Escherichia coli gnsB, Protein GnsB

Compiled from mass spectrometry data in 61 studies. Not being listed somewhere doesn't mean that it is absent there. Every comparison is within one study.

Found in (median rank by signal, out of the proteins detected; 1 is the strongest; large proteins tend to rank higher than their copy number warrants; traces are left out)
  cultured cells (Escherichia coli with Escherichia phage hildybeyeler) | rank 520 of 2400 (1 study)
  cultured cells | rank 530 of 1800 (54 studies, middle half 400 to 670)
  biofilm | rank 600 of 2100 (2 studies, 560 to 640)
  cultured cells (Escherichia coli with Escherichia virus T7) | rank 760 of 2700 (1 study)
  cultured cells (Escherichia coli with Eggerthella lenta) | rank 550 of 1300 (1 study)

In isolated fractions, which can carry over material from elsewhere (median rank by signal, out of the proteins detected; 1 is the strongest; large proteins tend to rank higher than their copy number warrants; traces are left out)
  cultured cells, insoluble fraction | rank 240 of 2000 (2 studies, 140 to 330)
  cultured cells, soluble fraction | rank 290 of 2100 (1 study)
  cultured cells, ribosomes | rank 190 of 660 (1 study)
  cultured cells, protein aggregates | rank 620 of 2400 (1 study)

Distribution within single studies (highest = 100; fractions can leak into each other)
  fractions of cultured cells: Tris-soluble fraction 100

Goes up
  Escherichia coli K-12 cells | norvaline added vs no addition, editing-deficient IleRS with clpB deletion | 1.8x (n=4)
  Escherichia coli K-12 cells | norvaline added vs no addition, editing-deficient IleRS | 1.9x (n=4)
  Escherichia coli K-12 DH5α cells grown in M9LB medium | exponential phase vs lag phase | 1.3x (n=3)
  engineered formatotrophic Escherichia coli K4 strains | evolved K4Me2 vs K4e parental strain | 1.6x (n=3)

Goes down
  Escherichia coli K-12 MG1655 cultures | lon E240K suppressor vs rnpA49 parent, both at 40 C | 1.3x (n=2)
  Escherichia coli K-12 MG1655 cultures | 5x rnpA49 amplification vs rnpA49 parent, both at 30 C | 1.5x (n=2)
  Escherichia coli K-12 MG1655 cultures | 5x rnpA49 amplification vs rnpA49 parent, both at 40 C | 1.6x (n=2)
  engineered formatotrophic Escherichia coli K4 strains carrying the mevalonate pathway plasmid | K4M* strain vs K4e parental strain, during mevalonate production | 2.9x (n=4)
  engineered formatotrophic Escherichia coli K4 strains carrying the mevalonate pathway plasmid | evolved K4Me2 vs K4e parental strain, during mevalonate production | 2.4x (n=4)

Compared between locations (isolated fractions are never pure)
  Escherichia coli K-12 MG1655 cells grown in LB to early stationary phase | Tris/Triton X-100-soluble fraction vs Tris-soluble fraction | quantified only in Tris-soluble (n=3)
  Escherichia coli cultured cells | outer membrane vesicles vs parent whole bacteria | 9.3x lower (n=3)